**Mus musculus Gsdmc2 – Gasdermin-C2 [Q2KHK6]**

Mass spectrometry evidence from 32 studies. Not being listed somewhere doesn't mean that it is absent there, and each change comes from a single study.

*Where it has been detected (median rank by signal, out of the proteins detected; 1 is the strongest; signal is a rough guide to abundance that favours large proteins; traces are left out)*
  cecum	rank 250 of 4200 (1 study)
  colon absorptive progenitor cells	rank 190 of 1600 (1 study)
  colon enterocytes	rank 230 of 1500 (1 study)
  distal colon	rank 520 of 6000 (1 study)
  intestinal epithelial cells	rank 670 of 7300 (1 study)
  proximal colon	rank 630 of 5900 (1 study)
  small intestine epithelium	rank 680 of 4900 (1 study)
  colon	rank 670 of 3900 (9 studies, middle half 480 to 1600)
  colon epithelial cells	rank 900 of 5800 (4 studies, 160 to 1800)
  colon crypt stem cells	rank 470 of 1600 (1 study)
  colon (Mus musculus with Citrobacter rodentium)	rank 1300 of 4700 (1 study)
  ileum	rank 1500 of 6100 (1 study)
  colon secretory progenitor cells	rank 720 of 1100 (1 study)
  gastric epithelial cells	rank 1500 of 4400 (1 study)
  colon epithelium (Mus musculus with Citrobacter rodentium)	rank 1800 of 6300 (1 study)
  intestinal crypts	rank 1500 of 3800 (2 studies, 670 to 2300)
  small intestine	rank 2500 of 6900 (1 study)
  large intestine	rank 2900 of 7300 (1 study)
  kidney	rank 4300 of 6800 (1 study)

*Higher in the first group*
  duodenum of adult MCPT5WT x ST2f/f littermate control mice | Hpb infection (day 14) vs naive, in control mice | 110x (n=4)
  duodenum of adult MCPT5Cre x ST2f/f mast cell ST2 conditional knockout mice | Hpb infection (day 14) vs naive, in mast cell ST2 cKO mice | 75x (n=4)
  paraffin-embedded ileum of female C57BL/6 mice | Schistosoma mansoni infection (7 weeks) vs uninfected | quantified only in week 7 infected (n=3)
  paraffin-embedded ileum of female C57BL/6 mice | 7 weeks vs 5 weeks after Schistosoma mansoni infection | quantified only in week 7 infected (n=3)
  kidney of C57BL/6J mice | 4 weeks vs 1 week of age | 1.6x (n=10)
  back skin of adult mice | imiquimod with vehicle gel vs vehicle gel only | quantified only in IMQ + vehicle (n=6)

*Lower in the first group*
  cecum of adult female C57BL/6J mice | germ-free vs conventional microbiota | 3.2x (n=7)
  FFPE colon tissue of mice | DSS colitis vs untreated | 6.2x (n=3)
  isolated colonic epithelial cells of mice | Citrobacter rodentium infection (14 days) vs uninfected, in epithelial Dhps-deleted mice | 8.1x (n=3)
  isolated colonic epithelial cells of mice | epithelial Dhps deletion vs floxed control, both infected with Citrobacter rodentium | 4.5x (n=3)
  EpCAM+ colonic epithelial cells sorted from distal colon of C57BL/6 mice | wild-type C. rodentium-attached cells (6 dpi) vs uninfected | 3.8x (n=3)
  EpCAM+ colonic epithelial cells sorted from distal colon of C57BL/6 mice | CRM12 C. rodentium-attached cells (6 dpi) vs uninfected | 2.9x (n=3)
  EpCAM+ colonic epithelial cells sorted from distal colon of C57BL/6 mice | C. rodentium-attached vs non-attached cells, wild-type infection at 6 dpi | 1.7x (n=3)
  EpCAM+ colonic epithelial cells sorted from distal colon of C57BL/6 mice | C. rodentium-attached vs non-attached cells, CRM12 infection at 6 dpi | 1.6x (n=3)
  intestinal epithelial cells isolated from the colon of mice | wild-type Citrobacter rodentium infection vs uninfected | 1.5x (n=2)
  small intestinal crypts of young mice | dietary restriction vs ad libitum feeding | 2.8x (n=4)